Proteins in the sucrose-gradient polysome fraction of mouse neocortex at embryonic day 17 versus day 15.5

Neocortices from timed-pregnant CD-1 mouse embryos were pooled across litters. Cytoplasmic lysates, cleared of nuclei and mitochondria, were separated on sucrose gradients, and the polysome fraction was analysed by label-free mass spectrometry. Between embryonic days 15.5 and 17, cortical neurogenesis nears its end, as upper-layer neurons are produced and earlier-born neurons mature.

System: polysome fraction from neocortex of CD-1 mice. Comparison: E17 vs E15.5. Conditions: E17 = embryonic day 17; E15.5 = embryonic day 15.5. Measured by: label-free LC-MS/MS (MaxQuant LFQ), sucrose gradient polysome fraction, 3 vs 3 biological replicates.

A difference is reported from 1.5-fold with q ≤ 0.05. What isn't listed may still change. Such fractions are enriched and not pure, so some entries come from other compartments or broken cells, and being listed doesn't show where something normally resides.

Of 2491 proteins compared, 191 were higher and 98 lower in “E17” than in “E15.5”.

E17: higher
Protein-tyrosine-phosphatase (Ptprk): 7.6x, 3/3 agree; Metabotropic glutamate receptor 5 (Grm5): 6.8x, 3/3 agree; High mobility group protein B2 (Hmgb2): 6x, 3/3 agree; Metabotropic glutamate receptor 3 (Grm3): 5.9x, 3/3 agree; Microtubule-associated protein (Mapt): 4.7x, 3/3 agree; DnaJ heat shock protein family (Hsp40) member C13 (Dnajc13): 4.5x, 3/3 agree; Tenascin (Tnc): 4.4x, 3/3 agree; CUB and Sushi multiple domains 2 (Csmd2): 4.3x, 3/3 agree; Cyclin-G-associated kinase (Gak): 4.2x, 3/3 agree; Teneurin-3 (Tenm3): 4.1x, 3/3 agree; KH domain-containing, RNA-binding, signal transduction-associated protein 3 (Khdrbs3): 4x, 3/3 agree; Neuromodulin (Gap43): 4x, 3/3 agree; Liprin-alpha-2 (Ppfia2): 3.7x, 3/3 agree; Adhesion G protein-coupled receptor B3 (Adgrb3): 3.6x, 3/3 agree; Chondroitin sulfate proteoglycan 4 (Cspg4): 3.5x, 3/3 agree; RIKEN cDNA D430041D05 gene (D430041D05Rik): 3.4x, 3/3 agree; Limbic system-associated membrane protein (Lsamp): 3.4x, 3/3 agree; Prothymosin alpha (Ptma): 3.3x, 3/3 agree; CaM kinase-like vesicle-associated protein (Camkv): 3.3x, 3/3 agree; Tripartite motif-containing protein 2 (Trim2): 3.2x, 3/3 agree; Dystonin (Dst): 3.1x, 3/3 agree; RNA-binding protein 4 (Rbm4): 3.1x, 3/3 agree; Excitatory amino acid transporter 2 (Slc1a2): 2.9x, 3/3 agree; F-box only protein 41 (Fbxo41): 2.9x, 3/3 agree.
CYFIP-related Rac1 interactor A (Cyria): 2.9x, 3/3 agree; Calpain-5 (Capn5): 2.9x, 3/3 agree; Guanine nucleotide-binding protein G(I)/G(S)/G(O) subunit gamma-2 (Gng2): 2.8x, 3/3 agree; Glutamate receptor ionotropic, NMDA 1 (Grin1): 2.7x, 3/3 agree; Cell adhesion molecule 3 (Cadm3): 2.7x, 3/3 agree; Gamma-aminobutyric acid receptor subunit beta-2 (Gabrb2): 2.7x, 3/3 agree; Stathmin (Stmn1): 2.6x, 3/3 agree; E3 SUMO-protein ligase RanBP2 (Ranbp2): 2.6x, 3/3 agree; Seizure 6-like protein 2 (Sez6l2): 2.6x, 3/3 agree; Cytosolic acyl coenzyme A thioester hydrolase (Acot7): 2.6x, 3/3 agree; Dynamin-3 (Dnm3): 2.6x, 3/3 agree; WD repeat-containing protein 1 (Wdr1): 2.5x, 3/3 agree; Formin-binding protein 1-like (Fnbp1l): 2.5x, 3/3 agree; Neuronal migration protein doublecortin (Dcx): 2.5x, 3/3 agree; GTPase KRas (Kras): 2.5x, 2/2 agree; Actin-like protein 6B (Actl6b): 2.5x, 3/3 agree; Microtubule-associated protein 4 (Map4): 2.5x, 3/3 agree; V-type proton ATPase subunit G 1 (Atp6v1g1): 2.5x, 3/3 agree; Latrophilin-3 (Adgrl3): 2.5x, 3/3 agree; Opioid binding protein/cell adhesion molecule-like (Opcml): 2.4x, 3/3 agree; Synaptosomal-associated protein 25 (Snap25): 2.4x, 3/3 agree; Guanine nucleotide-binding protein G(z) subunit alpha (Gnaz): 2.4x, 3/3 agree; Glutathione S-transferase P 1 (Gstp1/Gstp2): 2.4x, 3/3 agree; OX-2 membrane glycoprotein (Cd200): 2.4x, 3/3 agree.
Serine/threonine-protein kinase LMTK3 (Lmtk3): 2.4x, 3/3 agree; Thymosin beta-10 (Tmsb10): 2.4x, 3/3 agree; Sodium/potassium-transporting ATPase subunit alpha-2 (Atp1a2): 2.4x, 3/3 agree; G protein-regulated inducer of neurite outgrowth 1 (Gprin1): 2.3x, 3/3 agree; Brain acid soluble protein 1 (Basp1): 2.3x, 3/3 agree; Stathmin-2 (Stmn2): 2.3x, 3/3 agree; Ferritin heavy chain (Fth1): 2.2x, 3/3 agree; Cytoplasmic dynein 1 intermediate chain 1 (Dync1i1): 2.2x, 3/3 agree; Guanine nucleotide-binding protein G(o) subunit alpha (Gnao1): 2.2x, 3/3 agree; Syndecan-3 (Sdc3): 2.2x, 3/3 agree; Stathmin-3 (Stmn3): 2.2x, 2/2 agree; Protein RUFY3 (Rufy3): 2.2x, 3/3 agree; Ubiquilin-2 (Ubqln2): 2.2x, 3/3 agree; Serine/threonine-protein kinase DCLK1 (Dclk1): 2.2x, 3/3 agree; Teneurin-2 (Tenm2): 2.2x, 3/3 agree; Proline-rich transmembrane protein 2 (Prrt2): 2.2x, 3/3 agree; Solute carrier family 12 member 5 (Slc12a5): 2.1x, 3/3 agree; Cofilin-2 (Cfl2): 2.1x, 3/3 agree; Plasma membrane calcium-transporting ATPase 2 (Atp2b2): 2.1x, 3/3 agree; Syntaxin-1A (Stx1a): 2.1x, 3/3 agree; Glutamate receptor ionotropic, kainate 2 (Grik2): 2.1x, 3/3 agree; Platelet-activating factor acetylhydrolase IB subunit beta (Pafah1b1): 2.1x, 3/3 agree; Contactin-1 (Cntn1): 2.1x, 3/3 agree; DnaJ homolog subfamily C member 5 (Dnajc5): 2.1x, 3/3 agree.
FACT complex subunit SPT16 (Supt16h): 2x, 3/3 agree; Neuroplastin (Nptn): 2x, 3/3 agree; Hemoglobin subunit alpha (Hba): 2x, 3/3 agree; Major prion protein (Prnp): 2x, 3/3 agree; Reticulon-1 (Rtn1): 2x, 3/3 agree; Sodium/potassium-transporting ATPase subunit beta-1 (Atp1b1): 2x, 3/3 agree; BDNF/NT-3 growth factors receptor (Ntrk2): 2x, 3/3 agree; Translation initiation factor eIF2B subunit delta (Eif2b4): 2x, 3/3 agree; Ferritin light chain 1 (Ftl1): 2x, 3/3 agree; Janus kinase and microtubule interacting protein 2 (Jakmip2): 2x, 3/3 agree; Neurotrimin (Ntm): 2x, 3/3 agree; Synaptic vesicle glycoprotein 2A (Sv2a): 2x, 3/3 agree; Tubulin beta-3 chain (Tubb3): 1.9x, 3/3 agree; Protein NDRG1 (Ndrg1): 1.9x, 3/3 agree; Cell adhesion molecule 4 (Cadm4): 1.9x, 3/3 agree; Mechanosensitive cation channel TMEM63B (Tmem63b): 1.9x, 3/3 agree; Actin-related protein 2/3 complex subunit 3 (Arpc3): 1.9x, 3/3 agree; Sodium/calcium exchanger 1 (Slc8a1): 1.9x, 3/3 agree; Beta-soluble NSF attachment protein (Napb): 1.9x, 3/3 agree; Annexin A6 (Anxa6): 1.9x, 3/3 agree; Band 4.1-like protein 1 (Epb41l1): 1.9x, 3/3 agree; Tomoregulin-1 (Tmeff1): 1.9x, 3/3 agree; Receptor expression-enhancing protein 2 (Reep2): 1.9x, 3/3 agree; Protein FAM241B (Fam241b): 1.9x, 3/3 agree.
Serine/threonine-protein phosphatase 2B catalytic subunit beta isoform (Ppp3cb): 1.9x, 3/3 agree; cAMP-dependent protein kinase type II-beta regulatory subunit (Prkar2b): 1.9x, 3/3 agree; Calcium/calmodulin-dependent protein kinase type II subunit beta (Camk2b): 1.9x, 3/3 agree; Ras-related protein Ral-A (Rala): 1.9x, 3/3 agree; Ankyrin 2, brain (Ank2): 1.9x, 3/3 agree; cAMP-dependent protein kinase catalytic subunit beta (Prkacb): 1.9x, 3/3 agree; Vesicle-fusing ATPase (Nsf): 1.9x, 3/3 agree; Rho-related GTP-binding protein RhoB (Rhob): 1.8x, 3/3 agree; Microtubule-associated protein 2 (Map2): 1.8x, 3/3 agree; Tropomyosin 3, related sequence 7 (Tpm3-rs7): 1.8x, 3/3 agree; Anaphase-promoting complex subunit CDC26 (Cdc26): 1.8x, 3/3 agree; Janus kinase and microtubule interacting protein 1 (Jakmip1): 1.8x, 3/3 agree; Voltage-dependent calcium channel subunit alpha-2/delta-1 (Cacna2d1): 1.8x, 3/3 agree; Neural cell adhesion molecule 1 (Ncam1): 1.8x, 3/3 agree; Mitochondrial fission 1 protein (Fis1): 1.8x, 3/3 agree; Vacuolar protein sorting-associated protein 29 (Vps29): 1.8x, 3/3 agree; Neuronal vesicle trafficking-associated protein 1 (Nsg1): 1.8x, 3/3 agree; Guanine nucleotide-binding protein G(i) subunit alpha-1 (Gnai1): 1.8x, 3/3 agree; Probable ATP-dependent RNA helicase DDX23 (Ddx23): 1.8x, 3/3 agree; 14-3-3 protein gamma (Ywhag): 1.8x, 3/3 agree; Amyloid-beta precursor protein (App): 1.8x, 3/3 agree; CAP-Gly domain-containing linker protein 2 (Clip2): 1.8x, 3/3 agree; MARCKS-related protein (Marcksl1): 1.8x, 3/3 agree; Sodium/potassium-transporting ATPase subunit beta-2 (Atp1b2): 1.7x, 3/3 agree.
Receptor-type tyrosine-protein phosphatase delta (Ptprd): 1.7x, 3/3 agree; Hemoglobin subunit beta-1 (Hbb-b1): 1.7x, 3/3 agree; Syntaxin-1B (Stx1b): 1.7x, 3/3 agree; Neuronal-specific septin-3 (Septin3): 1.7x, 3/3 agree; Novel acetylcholine receptor chaperone (Tmem35a): 1.7x, 3/3 agree; Ras-related protein R-Ras2 (Rras2): 1.7x, 3/3 agree; Guanine nucleotide-binding protein subunit beta-4 (Gnb4): 1.7x, 3/3 agree; NT-3 growth factor receptor (Ntrk3): 1.7x, 3/3 agree; Myristoylated alanine-rich C-kinase substrate (Marcks): 1.7x, 3/3 agree; Inositol 1,4,5-trisphosphate-gated calcium channel ITPR1 (Itpr1): 1.7x, 3/3 agree; BTB/POZ domain-containing protein KCTD12 (Kctd12): 1.7x, 3/3 agree; Ras-related protein Rab-35 (Rab35): 1.7x, 3/3 agree; Neuronal membrane glycoprotein M6-b (Gpm6b): 1.7x, 3/3 agree; Tubulin beta-2B chain (Tubb2b): 1.7x, 3/3 agree; Sodium/potassium-transporting ATPase subunit alpha-3 (Atp1a3): 1.7x, 3/3 agree; Semaphorin-4C (Sema4c): 1.7x, 3/3 agree; Paralemmin-1 (Palm): 1.7x, 3/3 agree; Platelet-activating factor acetylhydrolase IB subunit alpha1 (Pafah1b3): 1.7x, 3/3 agree; Isocitrate dehydrogenase [NADP] cytoplasmic (Idh1): 1.7x, 3/3 agree; Dihydropyrimidinase-related protein 5 (Dpysl5): 1.7x, 3/3 agree; Tubulin beta-4A chain (Tubb4a): 1.7x, 3/3 agree; Secretory carrier-associated membrane protein 1 (Scamp1): 1.7x, 3/3 agree; Glutamate receptor (Gria2): 1.7x, 3/3 agree; V-type proton ATPase subunit E 1 (Atp6v1e1): 1.6x, 3/3 agree.
Nectin-1 (Nectin1): 1.6x, 3/3 agree; Synaptogyrin-3 (Syngr3): 1.6x, 3/3 agree; Catenin delta-2 (Ctnnd2): 1.6x, 3/3 agree; Reticulon-3 (Rtn3): 1.6x, 3/3 agree; 14-3-3 protein theta (Ywhaq): 1.6x, 3/3 agree; Syntaxin-binding protein 1 (Stxbp1): 1.6x, 3/3 agree; Synaptotagmin-1 (Syt1): 1.6x, 3/3 agree; BRI3-binding protein (Bri3bp): 1.6x, 3/3 agree; Dihydropyrimidinase-related protein 1 (Crmp1): 1.6x, 3/3 agree; 14-3-3 protein eta (Ywhah): 1.6x, 3/3 agree; Tubulin beta-4B chain (Tubb4b): 1.6x, 3/3 agree; Protocadherin 1 (Pcdh1): 1.6x, 3/3 agree; Neuronal cell adhesion molecule (Nrcam): 1.6x, 3/3 agree; A-type potassium channel modulatory protein DPP6 (Dpp6): 1.6x, 3/3 agree; Lymphocyte antigen 6H (Ly6h): 1.6x, 3/3 agree; Protein FAM171A2 (Fam171a2): 1.6x, 3/3 agree; Tyrosine-protein kinase Fyn (Fyn): 1.6x, 3/3 agree; Guanine nucleotide-binding protein G(s) subunit alpha isoforms short (Gnas): 1.6x, 3/3 agree; Albumin (Alb): 1.6x, 3/3 agree; Rab GDP dissociation inhibitor alpha (Gdi1): 1.6x, 3/3 agree; Transcriptional regulator protein Pur-beta (Purb): 1.6x, 3/3 agree; CLIP-associating protein 1 (Clasp1): 1.6x, 3/3 agree; Ras-related protein Rap-1A (Rap1a): 1.6x, 3/3 agree; Gamma-aminobutyric acid receptor subunit alpha-3 (Gabra3): 1.6x, 3/3 agree.
Neurobeachin (Nbea): 1.6x, 3/3 agree; 14-3-3 protein beta/alpha (Ywhab): 1.6x, 3/3 agree; FERM, ARHGEF and pleckstrin domain-containing protein 1 (Farp1): 1.5x, 3/3 agree; Putative hydrolase DDAH2 (Ddah2): 1.5x, 3/3 agree; Dihydropyrimidinase-related protein 2 (Dpysl2): 1.5x, 3/3 agree; Coronin-1C (Coro1c): 1.5x, 3/3 agree; Calmodulin-3 (Calm3/Calm2/Calm1): 1.5x, 3/3 agree; Neuronal membrane glycoprotein M6-a (Gpm6a): 1.5x, 3/3 agree; Ras-related C3 botulinum toxin substrate 1 (Rac1): 1.5x, 3/3 agree; Guanine nucleotide-binding protein G(q) subunit alpha (Gnaq): 1.5x, 3/3 agree; Plasma membrane calcium-transporting ATPase 1 (Atp2b1): 1.5x, 3/3 agree; Phospholipid-transporting ATPase IA (Atp8a1): 1.5x, 3/3 agree; Calcineurin subunit B type 1 (Ppp3r1): 1.5x, 3/3 agree.

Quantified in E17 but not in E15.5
Inosine-5'-monophosphate dehydrogenase 1 (Impdh1): 3/3 replicates; Sorting nexin-27 (Snx27): 3/3 replicates; Purine nucleoside phosphorylase (Pnp): 3/3 replicates; V-type proton ATPase 16 kDa proteolipid subunit c (Atp6v0c): 3/3 replicates; Septin-6 (Septin6): 3/3 replicates; Squalene monooxygenase (Sqle): 3/3 replicates; Protein enabled homolog (Enah): 3/3 replicates; Calsyntenin-1 (Clstn1): 3/3 replicates; Solute carrier family 22 member 23 (Slc22a23): 3/3 replicates; Endosome/lysosome-associated apoptosis and autophagy regulator family member 2 (Elapor2): 3/3 replicates.

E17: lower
DNA replication licensing factor MCM3 (Mcm3): 12x, 2/2 agree; Large ribosomal subunit protein eL37 (Rpl37): 6.6x, 2/2 agree; Microtubule-associated protein RP/EB family member 2 (Mapre2): 5.4x, 2/2 agree; Peripherin (Prph): 5.3x, 2/2 agree; Parkinson disease protein 7 homolog (Park7): 4.9x, 3/3 agree; Developmentally-regulated GTP-binding protein 1 (Drg1): 4.6x, 2/2 agree; DNA topoisomerase 2-alpha (Top2a): 4.3x, 3/3 agree; Cullin-associated NEDD8-dissociated protein 2 (Cand2): 4.1x, 3/3 agree; Importin subunit alpha-1 (Kpna2): 4.1x, 2/2 agree; Sister chromatid cohesion protein PDS5 homolog A (Pds5a): 3.7x, 2/2 agree; Structural maintenance of chromosomes protein 2 (Smc2): 3.5x, 3/3 agree; Small ribosomal subunit protein mS34 (Mrps34): 3.4x, 2/2 agree; Mediator of RNA polymerase II transcription subunit 10 (Med10): 3.2x, 3/3 agree; Ribonucleoside-diphosphate reductase large subunit (Rrm1): 3.2x, 3/3 agree; Structural maintenance of chromosomes protein 4 (Smc4): 3.1x, 3/3 agree; Proliferation marker protein Ki-67 (Mki67): 3.1x, 3/3 agree; Condensin complex subunit 2 (Ncaph): 2.7x, 2/2 agree; Endoribonuclease Dicer (Dicer1): 2.7x, 3/3 agree; BTB/POZ domain-containing protein 17 (Btbd17): 2.7x, 3/3 agree; Zinc finger CCHC domain-containing protein 3 (Zcchc3): 2.6x, 3/3 agree; DNA replication licensing factor MCM5 (Mcm5): 2.6x, 3/3 agree; G kinase-anchoring protein 1 (Gkap1): 2.6x, 3/3 agree; Putative helicase MOV-10 (Mov10): 2.5x, 3/3 agree; Replication factor C subunit 4 (Rfc4): 2.5x, 3/3 agree; Zinc finger protein interacting with ribonucleoprotein K (Zik1): 2.4x, 3/3 agree; Nuclear cap-binding protein subunit 2 (Ncbp2): 2.3x, 3/3 agree.
ATP-binding cassette sub-family D member 2 (Abcd2): 2.3x, 3/3 agree; Interferon-stimulated 20 kDa exonuclease-like 2 (Isg20l2): 2.2x, 3/3 agree; mRNA turnover protein 4 homolog (Mrto4): 2.2x, 3/3 agree; Tubulin alpha-1C chain (Tuba1c): 2.2x, 3/3 agree; Large ribosomal subunit protein uL1m (Mrpl1): 2.1x, 3/3 agree; Eukaryotic translation initiation factor 4 gamma 2 (Eif4g2): 2.1x, 3/3 agree; Signal recognition particle receptor subunit alpha (Srpra): 2.1x, 3/3 agree; Cadherin EGF LAG seven-pass G-type receptor 1 (Celsr1): 2.1x, 3/3 agree; Ribosomal L1 domain-containing protein 1 (Rsl1d1): 2.1x, 3/3 agree; Nucleolar protein 9 (Nop9): 2.1x, 3/3 agree; Electrogenic aspartate/glutamate antiporter SLC25A13, mitochondrial (Slc25a13): 2.1x, 3/3 agree; AT-rich interactive domain-containing protein 1A (Arid1a): 2x, 3/3 agree; Large ribosomal subunit protein P1 (Rplp1): 2x, 3/3 agree; Casein kinase I isoform alpha (Csnk1a1): 2x, 3/3 agree; Nischarin (Nisch): 2x, 3/3 agree; SUMO-activating enzyme subunit 2 (Uba2): 2x, 3/3 agree; DNA replication licensing factor MCM6 (Mcm6): 2x, 3/3 agree; Phosphoserine aminotransferase (Psat1): 2x, 3/3 agree; DNA replication licensing factor MCM7 (Mcm7): 2x, 3/3 agree; Metaxin-2 (Mtx2): 2x, 3/3 agree; Pumilio homolog 3 (Pum3): 1.9x, 3/3 agree; RNA-binding protein 28 (Rbm28): 1.9x, 3/3 agree; Zinc finger protein 668 (Znf668): 1.9x, 3/3 agree; Malate dehydrogenase, cytoplasmic (Mdh1): 1.9x, 3/3 agree; Dolichyl-diphosphooligosaccharide--protein glycosyltransferase subunit MAGT1 (Magt1): 1.9x, 3/3 agree; Large ribosomal subunit protein mL38 (Mrpl38): 1.9x, 3/3 agree.
Transmembrane protein 33 (Tmem33): 1.9x, 3/3 agree; Nicotinamide/nicotinic acid mononucleotide adenylyltransferase 1 (Nmnat1): 1.9x, 3/3 agree; Protein O-mannosyl-transferase TMTC4 (Tmtc4): 1.9x, 3/3 agree; Mast/stem cell growth factor receptor Kit (Kit): 1.8x, 3/3 agree; Isocitrate dehydrogenase [NAD] subunit gamma 1, mitochondrial (Idh3g): 1.8x, 3/3 agree; ATP-dependent RNA helicase DDX24 (Ddx24): 1.8x, 3/3 agree; Eukaryotic peptide chain release factor subunit 1 (Etf1): 1.8x, 3/3 agree; Small ribosomal subunit protein eS24 (Rps24): 1.8x, 3/3 agree; Histone H1.5 (H1-5): 1.8x, 3/3 agree; Solute carrier family 12 member 7 (Slc12a7): 1.7x, 3/3 agree; Dimethyladenosine transferase (Dimt1): 1.7x, 3/3 agree; Ras GTPase-activating protein-binding protein 1 (G3bp1): 1.7x, 3/3 agree; Solute carrier family 25 member 3 (Slc25a3): 1.7x, 3/3 agree; ATP-dependent RNA helicase DDX18 (Ddx18): 1.7x, 3/3 agree; Insulin-like growth factor 2 mRNA-binding protein 1 (Igf2bp1): 1.7x, 3/3 agree; Nesprin-2 (Syne2): 1.7x, 3/3 agree; Ribosome biogenesis protein BRX1 homolog (Brix1): 1.7x, 3/3 agree; RNA-binding protein Musashi homolog 1 (Msi1): 1.7x, 3/3 agree; Large ribosomal subunit protein eL14 (Rpl14): 1.7x, 3/3 agree; Small ribosomal subunit protein uS15m (Mrps15): 1.7x, 3/3 agree; DnaJ homolog subfamily C member 11 (Dnajc11): 1.7x, 3/3 agree; DNA replication licensing factor MCM2 (Mcm2): 1.7x, 3/3 agree; Small ribosomal subunit protein uS2m (Mrps2): 1.7x, 3/3 agree; Prohibitin-2 (Phb2): 1.7x, 3/3 agree; Ribonuclease P protein subunit p30 (Rpp30): 1.7x, 3/3 agree; Small ribosomal subunit protein uS4 (Rps9): 1.6x, 3/3 agree.
Insulin-like growth factor 2 mRNA-binding protein 2 (Igf2bp2): 1.6x, 3/3 agree; CCR4-NOT transcription complex subunit 7 (Cnot7): 1.6x, 3/3 agree; Large ribosomal subunit protein mL44 (Mrpl44): 1.6x, 3/3 agree; Lupus La protein homolog (Ssb): 1.6x, 3/3 agree; NADH dehydrogenase [ubiquinone] 1 alpha subcomplex subunit 9, mitochondrial (Ndufa9): 1.6x, 3/3 agree; Ubiquitin-associated domain-containing protein 2 (Ubac2): 1.6x, 3/3 agree; Large ribosomal subunit protein eL31 (Rpl31): 1.6x, 3/3 agree; Heparan sulfate 2-O-sulfotransferase 1 (Hs2st1): 1.6x, 3/3 agree; Cytochrome c oxidase subunit 2 (Mtco2): 1.6x, 3/3 agree; Complement component 1 Q subcomponent-binding protein, mitochondrial (C1qbp): 1.6x, 3/3 agree; Serine hydroxymethyltransferase, mitochondrial (Shmt2): 1.6x, 3/3 agree; ATP-dependent DNA helicase DDX31 (Ddx31): 1.6x, 3/3 agree; Nucleolin (Ncl): 1.6x, 3/3 agree; Superkiller complex protein 2 (Skic2): 1.5x, 3/3 agree; Ribosome biogenesis regulatory protein homolog (Rrs1): 1.5x, 3/3 agree; NADH dehydrogenase [ubiquinone] flavoprotein 2, mitochondrial (Ndufv2): 1.5x, 3/3 agree; Fatty acyl-CoA reductase 1 (Far1): 1.5x, 3/3 agree; RNA-binding protein Musashi homolog 2 (Msi2): 1.5x, 3/3 agree; Gamma-tubulin complex component 3 (Tubgcp3): 1.5x, 3/3 agree; Insulin-like growth factor 2 mRNA-binding protein 3 (Igf2bp3): 1.5x, 3/3 agree.

DNA replication and mitosis proteins are lower at E17, including Mcm3, Mcm5, Top2a, Mki67 and the condensin subunits Smc2, Smc4 and Ncaph, which fits a shrinking pool of dividing progenitors. Neuronal and synaptic proteins such as Gap43, Mapt, Grm5, Grin1 and Stx1a are higher, as is the astrocyte glutamate transporter Slc1a2. The polysome fraction also collects large complexes and membranes that sediment with heavy ribosomes, so detection here does not by itself mean a protein is being synthesized, and shifting cell composition of the tissue can also contribute to the difference.